# Protein content of wild-type mouse heart on regular chow [1-188 of 1128]

Whole hearts were taken from wild-type mice fed regular chow. They served as controls in a study of Tafazzin-deficient mice, a model of Barth syndrome, in which some animals received chow enriched with nicotinamide riboside, an NAD+ precursor, for 8 weeks.

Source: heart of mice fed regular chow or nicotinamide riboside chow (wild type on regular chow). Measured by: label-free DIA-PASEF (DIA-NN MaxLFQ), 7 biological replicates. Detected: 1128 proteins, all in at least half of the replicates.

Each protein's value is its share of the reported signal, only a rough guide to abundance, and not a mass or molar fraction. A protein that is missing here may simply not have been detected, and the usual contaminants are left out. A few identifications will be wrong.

Fabp3 (Fatty acid-binding protein, heart) [P11404]: 53000 ppm; Myl2 (Myosin regulatory light chain 2, ventricular/cardiac muscle isoform) [P51667]: 47000 ppm; Hba (Hemoglobin subunit alpha) [P01942]: 40000 ppm; Myl3 (Myosin light chain 3) [P09542]: 39000 ppm; Hbb-b1 (Hemoglobin subunit beta-1) [P02088]: 32000 ppm; Mb (Myoglobin) [P04247]: 30000 ppm; Alb (Albumin) [P07724]: 26000 ppm; Hbb-b2 (Hemoglobin subunit beta-2) [P02089]: 26000 ppm; Tpm1 (Tropomyosin alpha-1 chain) [P58771]: 22000 ppm.
Atp5f1b (ATP synthase F(1) complex catalytic subunit beta, mitochondrial) [P56480]: 17000 ppm; Tnnt2 (Troponin T, cardiac muscle) [P50752]: 14000 ppm; Atp5f1d (ATP synthase F(1) complex subunit delta, mitochondrial) [Q9D3D9]: 12000 ppm; Cox4i1 (Cytochrome c oxidase subunit 4 isoform 1, mitochondrial) [P19783]: 11000 ppm; Cox5a (Cytochrome c oxidase subunit 5A, mitochondrial) [P12787]: 11000 ppm; Tnnc1 (Troponin C, slow skeletal and cardiac muscles) [P19123]: 11000 ppm; Acta1/Actc1/Actg2 (Actin, alpha skeletal muscle) [P68134]: 9600 ppm; Ckm (Creatine kinase M-type) [P07310]: 9100 ppm; Tnni3 (Troponin I, cardiac muscle) [P48787]: 9000 ppm.
Cycs (Cytochrome c, somatic) [P62897]: 8700 ppm; Rps27a/Ubb/Ubc/… (Ubiquitin-ribosomal protein eS31 fusion protein) [P62983]: 8300 ppm; Mdh1 (Malate dehydrogenase, cytoplasmic) [P14152]: 7300 ppm; Atp5pf (ATP synthase peripheral stalk subunit F6, mitochondrial) [P97450]: 7100 ppm; H2bc14/H2bc9/H2bc18/… (Histone H2B type 1-M) [P10854]: 6900 ppm; Apoa1 (Apolipoprotein A-I) [Q00623]: 6900 ppm; Etfb (Electron transfer flavoprotein subunit beta) [Q9DCW4]: 6800 ppm; Atp5f1a (ATP synthase F(1) complex subunit alpha, mitochondrial) [Q03265]: 6800 ppm; Actc1/Actg2 (Actin, alpha cardiac muscle 1) [P68033]: 6200 ppm.
Cox6b1 (Cytochrome c oxidase subunit 6B1) [P56391]: 6100 ppm; Mtco2 (Cytochrome c oxidase subunit 2) [P00405]: 5800 ppm; Serpina3k (Serine protease inhibitor A3K) [P07759]: 5700 ppm; H4c1 (Histone H4) [P62806]: 5700 ppm; Uqcrc2 (Cytochrome b-c1 complex subunit 2, mitochondrial) [Q9DB77]: 5500 ppm; Ckmt2 (Creatine kinase S-type, mitochondrial) [Q6P8J7]: 5300 ppm; Mdh2 (Malate dehydrogenase, mitochondrial) [P08249]: 5000 ppm; Sod1 (Superoxide dismutase [Cu-Zn]) [P08228]: 5000 ppm; Atp5mg (ATP synthase F(0) complex subunit g, mitochondrial) [Q9CPQ8]: 4900 ppm.
Uqcrh (Cytochrome b-c1 complex subunit 6, mitochondrial) [P99028]: 4900 ppm; Atp5pd (ATP synthase peripheral stalk subunit d, mitochondrial) [Q9DCX2]: 4600 ppm; Apoa2 (Apolipoprotein A-II) [P09813]: 4500 ppm; Gapdh (Glyceraldehyde-3-phosphate dehydrogenase) [P16858]: 4500 ppm; Casq2 (Calsequestrin-2) [O09161]: 4400 ppm; Actn2 (Alpha-actinin-2) [Q9JI91]: 4400 ppm; Tf (Serotransferrin) [Q921I1]: 4300 ppm; Uqcrfs1 (Cytochrome b-c1 complex subunit Rieske, mitochondrial) [Q9CR68]: 4300 ppm; Eci1 (Enoyl-CoA delta isomerase 1, mitochondrial) [P42125]: 4100 ppm.
Serpina1c/Serpina1a (Alpha-1-antitrypsin 1-3) [Q00896]: 4000 ppm; Ca2 (Carbonic anhydrase 2) [P00920]: 3900 ppm; Cryab (Alpha-crystallin B chain) [P23927]: 3800 ppm; Uqcrb (Cytochrome b-c1 complex subunit 7) [Q9D855]: 3700 ppm; Coq9 (Ubiquinone biosynthesis protein COQ9, mitochondrial) [Q8K1Z0]: 3600 ppm; Fh (Fumarate hydratase, mitochondrial) [P97807]: 3600 ppm; Ndufa4 (Cytochrome c oxidase subunit NDUFA4) [Q62425]: 3600 ppm; Atp5po (ATP synthase peripheral stalk subunit OSCP, mitochondrial) [Q9DB20]: 3200 ppm; Hadhb (Trifunctional enzyme subunit beta, mitochondrial) [Q99JY0]: 3100 ppm.
Ttr (Transthyretin) [P07309]: 3100 ppm; Decr1 (2,4-dienoyl-CoA reductase [(3E)-enoyl-CoA-producing], mitochondrial) [Q9CQ62]: 3100 ppm; Dbi (Acyl-CoA-binding protein) [P31786]: 3000 ppm; Atp5pb (ATP synthase peripheral stalk subunit b, mitochondrial) [Q9CQQ7]: 3000 ppm; Ndufa8 (NADH dehydrogenase [ubiquinone] 1 alpha subcomplex subunit 8) [Q9DCJ5]: 3000 ppm; Acadl (Long-chain specific acyl-CoA dehydrogenase, mitochondrial) [P51174]: 2900 ppm; Myl4 (Myosin light chain 4) [P09541]: 2800 ppm; Cox7a1 (Cytochrome c oxidase subunit 7A1, mitochondrial) [P56392]: 2800 ppm; Dcn (Decorin) [P28654]: 2800 ppm.
Vdac1 (Non-selective voltage-gated ion channel VDAC1) [Q60932]: 2700 ppm; Vdac2 (Non-selective voltage-gated ion channel VDAC2) [Q60930]: 2600 ppm; Eno3 (Beta-enolase) [P21550]: 2600 ppm; Hspe1 (10 kDa heat shock protein, mitochondrial) [Q64433]: 2500 ppm; Glo1 (Lactoylglutathione lyase) [Q9CPU0]: 2500 ppm; Ppia (Peptidyl-prolyl cis-trans isomerase A) [P17742]: 2500 ppm; Prdx2 (Peroxiredoxin-2) [Q61171]: 2400 ppm; Pgam2 (Phosphoglycerate mutase 2) [O70250]: 2400 ppm; Atp5f1c (ATP synthase F(1) complex subunit gamma, mitochondrial) [Q91VR2]: 2400 ppm.
Atp5me (ATP synthase F(0) complex subunit e, mitochondrial) [Q06185]: 2300 ppm; Ivd (Isovaleryl-CoA dehydrogenase, mitochondrial) [Q9JHI5]: 2300 ppm; Gstm2 (Glutathione S-transferase Mu 2) [P15626]: 2300 ppm; Cs (Citrate synthase, mitochondrial) [Q9CZU6]: 2300 ppm; Got2 (Aspartate aminotransferase, mitochondrial) [P05202]: 2200 ppm; Fabp4 (Fatty acid-binding protein, adipocyte) [P04117]: 2200 ppm; Pvalb (Parvalbumin alpha) [P32848]: 2200 ppm; Ak1 (Adenylate kinase isoenzyme 1) [Q9R0Y5]: 2100 ppm; Prdx3 (Thioredoxin-dependent peroxide reductase, mitochondrial) [P20108]: 2100 ppm.
Rps19 (Small ribosomal subunit protein eS19) [Q9CZX8]: 2100 ppm; Etfa (Electron transfer flavoprotein subunit alpha, mitochondrial) [Q99LC5]: 2000 ppm; Hrc (Histidine rich calcium binding protein) [G5E8J6]: 2000 ppm; Nme2 (Nucleoside diphosphate kinase B) [Q01768]: 1900 ppm; Anxa2 (Annexin A2) [P07356]: 1900 ppm; Calm1/Calm2/Calm3 (Calmodulin-1) [P0DP26]: 1900 ppm; Ldhb (L-lactate dehydrogenase B chain) [P16125]: 1900 ppm; Hpx (Hemopexin) [Q91X72]: 1900 ppm; H1-2/H1-4/H1-3 (Histone H1.2) [P15864]: 1800 ppm.
Ndufs6 (NADH dehydrogenase [ubiquinone] iron-sulfur protein 6, mitochondrial) [P52503]: 1800 ppm; Ndufs4 (NADH dehydrogenase [ubiquinone] iron-sulfur protein 4, mitochondrial) [Q9CXZ1]: 1800 ppm; Hspa5 (Endoplasmic reticulum chaperone BiP) [P20029]: 1800 ppm; Hspb1 (Heat shock protein beta-1) [P14602]: 1700 ppm; Mug1 (Murinoglobulin-1) [P28665]: 1700 ppm; Acaa2 (3-ketoacyl-CoA thiolase, mitochondrial) [Q8BWT1]: 1700 ppm; Pebp1 (Phosphatidylethanolamine-binding protein 1) [P70296]: 1700 ppm; Idh2 (Isocitrate dehydrogenase [NADP], mitochondrial) [P54071]: 1700 ppm; Tpi1 (Triosephosphate isomerase) [P17751]: 1700 ppm.
Ndufa13 (NADH dehydrogenase [ubiquinone] 1 alpha subcomplex subunit 13) [Q9ERS2]: 1700 ppm; Ighg1 (Ig gamma-1 chain C region, membrane-bound form) [P01869]: 1700 ppm; Ca1 (Carbonic anhydrase 1) [P13634]: 1700 ppm; Ndufab1 (Acyl carrier protein, mitochondrial) [Q9CR21]: 1600 ppm; Cox6c (Cytochrome c oxidase subunit 6C) [Q9CPQ1]: 1600 ppm; Cox5b (Cytochrome c oxidase subunit 5B, mitochondrial) [P19536]: 1600 ppm; Hist2h2aa1/H2ac20 (Histone H2A type 2-A) [Q6GSS7]: 1600 ppm; Idh3a (Isocitrate dehydrogenase [NAD] subunit alpha, mitochondrial) [Q9D6R2]: 1600 ppm; Acadm (Medium-chain specific acyl-CoA dehydrogenase, mitochondrial) [P45952]: 1600 ppm.
Srl (Sarcalumenin) [Q7TQ48]: 1500 ppm; Ndufb7 (NADH dehydrogenase [ubiquinone] 1 beta subcomplex subunit 7) [Q9CR61]: 1500 ppm; Anxa5 (Annexin A5) [P48036]: 1500 ppm; Pzp (Pregnancy zone protein) [Q61838]: 1400 ppm; Hspd1 (60 kDa heat shock protein, mitochondrial) [P63038]: 1400 ppm; H3-5/H3c1/H3c2/… (Histone H3.3C) [P02301]: 1400 ppm; Ndufb10 (NADH dehydrogenase [ubiquinone] 1 beta subcomplex subunit 10) [Q9DCS9]: 1400 ppm; Prdx5 (Peroxiredoxin-5, mitochondrial) [P99029]: 1400 ppm; Apoc3 (Apolipoprotein C-III) [P33622]: 1400 ppm.
Ctsd (Cathepsin D) [P18242]: 1300 ppm; S100a1 (Protein S100-A1) [P56565]: 1300 ppm; Ndufv2 (NADH dehydrogenase [ubiquinone] flavoprotein 2, mitochondrial) [Q9D6J6]: 1300 ppm; Ndufa6 (NADH dehydrogenase [ubiquinone] 1 alpha subcomplex subunit 6) [Q9CQZ5]: 1300 ppm; Ywhag (14-3-3 protein gamma) [P61982]: 1300 ppm; Cavin1 (Caveolae-associated protein 1) [O54724]: 1300 ppm; Tubb4b (Tubulin beta-4B chain) [P68372]: 1200 ppm; Chchd3 (MICOS complex subunit Mic19) [Q9CRB9]: 1200 ppm; Cd36 (Platelet glycoprotein 4) [Q08857]: 1200 ppm.
Atp5mf (ATP synthase F(0) complex subunit f, mitochondrial) [P56135]: 1200 ppm; Dlst (Dihydrolipoyllysine-residue succinyltransferase component of 2-oxoglutarate dehydrogenase complex, mitochondrial) [Q9D2G2]: 1200 ppm; Serpinc1 (Antithrombin-III) [P32261]: 1200 ppm; Aldoa (Fructose-bisphosphate aldolase A) [P05064]: 1200 ppm; Hadha (Trifunctional enzyme subunit alpha, mitochondrial) [Q8BMS1]: 1200 ppm; Aco2 (Aconitate hydratase, mitochondrial) [Q99KI0]: 1200 ppm; Ndufs5 (NADH dehydrogenase [ubiquinone] iron-sulfur protein 5) [Q99LY9]: 1100 ppm; Hspa8 (Heat shock cognate 71 kDa protein) [P63017]: 1100 ppm; Csrp3 (Cysteine and glycine-rich protein 3) [P50462]: 1100 ppm.
Myoz2 (Myozenin-2) [Q9JJW5]: 1100 ppm; Myl7 (Myosin regulatory light chain 2, atrial isoform) [Q9QVP4]: 1100 ppm, detected in 5 of 7; C3 (Complement C3) [P01027]: 1100 ppm; Ndufv3 (NADH dehydrogenase [ubiquinone] flavoprotein 3, mitochondrial) [Q8BK30]: 1000 ppm; Igkc (Immunoglobulin kappa constant) [P01837]: 1000 ppm; Cox6a2 (Cytochrome c oxidase subunit 6A2, mitochondrial) [P43023]: 1000 ppm; Pkm (Pyruvate kinase PKM) [P52480]: 1000 ppm; Prdx1 (Peroxiredoxin-1) [P35700]: 1000 ppm; Serpina1b (Alpha-1-antitrypsin 1-2) [P22599]: 1000 ppm.
Rps15a (Small ribosomal subunit protein uS8) [P62245]: 1000 ppm; Sdhb (Succinate dehydrogenase [ubiquinone] iron-sulfur subunit, mitochondrial) [Q9CQA3]: 1000 ppm; Hspb6 (Heat shock protein beta-6) [Q5EBG6]: 1000 ppm; Ces1c (Carboxylesterase 1C) [P23953]: 1000 ppm; Ndufa2 (NADH dehydrogenase [ubiquinone] 1 alpha subcomplex subunit 2) [Q9CQ75]: 990 ppm; Vtn (Vitronectin) [P29788]: 990 ppm; Rpl7 (Large ribosomal subunit protein uL30) [P14148]: 990 ppm; Bsg (Basigin) [P18572]: 980 ppm; Tpm3 (Tropomyosin alpha-3 chain) [P21107]: 980 ppm, detected in 4 of 7.
Mpc1 (Mitochondrial pyruvate carrier 1) [P63030]: 970 ppm; Dnpep (Aspartyl aminopeptidase) [Q9Z2W0]: 960 ppm, detected in 4 of 7; H1-5 (Histone H1.5) [P43276]: 960 ppm, detected in 6 of 7; Cox7a2 (Cytochrome c oxidase subunit 7A2, mitochondrial) [P48771]: 950 ppm; Cyb5a (Cytochrome b5) [P56395]: 950 ppm; Ahsg (Alpha-2-HS-glycoprotein) [P29699]: 950 ppm; Got1 (Aspartate aminotransferase, cytoplasmic) [P05201]: 940 ppm; Sptb (Spectrin beta chain, erythrocytic) [P15508]: 940 ppm, detected in 5 of 7; Cyc1 (Cytochrome c1, heme protein, mitochondrial) [Q9D0M3]: 920 ppm.
Fahd1 (Oxaloacetate tautomerase FAHD1, mitochondrial) [Q8R0F8]: 920 ppm; Calr (Calreticulin) [P14211]: 910 ppm; Blvrb (Flavin reductase (NADPH)) [Q923D2]: 890 ppm; Ldha (L-lactate dehydrogenase A chain) [P06151]: 880 ppm; Atp5f1e (ATP synthase F(1) complex subunit epsilon, mitochondrial) [P56382]: 870 ppm, detected in 6 of 7; Dld (Dihydrolipoyl dehydrogenase, mitochondrial) [O08749]: 860 ppm; Rplp2 (Large ribosomal subunit protein P2) [P99027]: 850 ppm; Psap (Prosaposin) [Q61207]: 850 ppm; Myh6/Myh7 (Myosin-6) [Q02566]: 840 ppm.
Mtatp8 (ATP synthase F(0) complex subunit 8) [P03930]: 840 ppm; Sod2 (Superoxide dismutase [Mn], mitochondrial) [P09671]: 840 ppm; Ldb3 (LIM domain-binding protein 3) [Q9JKS4]: 840 ppm; Kng1 (Kininogen-1) [O08677]: 840 ppm; Ndufa7 (NADH dehydrogenase [ubiquinone] 1 alpha subcomplex subunit 7) [Q9Z1P6]: 830 ppm; Slc25a3 (Solute carrier family 25 member 3) [Q8VEM8]: 820 ppm; Ech1 (Delta(3,5)-Delta(2,4)-dienoyl-CoA isomerase, mitochondrial) [O35459]: 820 ppm; Ywhae (14-3-3 protein epsilon) [P62259]: 820 ppm; Pdha1 (Pyruvate dehydrogenase E1 component subunit alpha, somatic form, mitochondrial) [P35486]: 820 ppm.
C1qbp (Complement component 1 Q subcomponent-binding protein, mitochondrial) [O35658]: 810 ppm; Actb/Actg1 (Actin, cytoplasmic 1) [P60710]: 810 ppm; Acot13 (Acyl-coenzyme A thioesterase 13) [Q9CQR4]: 800 ppm; Ndufb8 (NADH dehydrogenase [ubiquinone] 1 beta subcomplex subunit 8, mitochondrial) [Q9D6J5]: 790 ppm; Ndufa12 (NADH dehydrogenase [ubiquinone] 1 alpha subcomplex subunit 12) [Q7TMF3]: 790 ppm; Kgd4 (Alpha-ketoglutarate dehydrogenase component 4) [Q9CQX8]: 790 ppm; Phb1 (Prohibitin 1) [P67778]: 780 ppm; Myl1 (Myosin light chain 1/3, skeletal muscle isoform) [P05977]: 780 ppm.

The most abundant proteins are cardiomyocyte components: heart fatty acid-binding protein, ventricular myosin light chains, myoglobin, cardiac troponins and respiratory-chain subunits. Haemoglobin, albumin, apolipoproteins, transferrin and serine protease inhibitors rank high as well, reflecting blood retained in the tissue.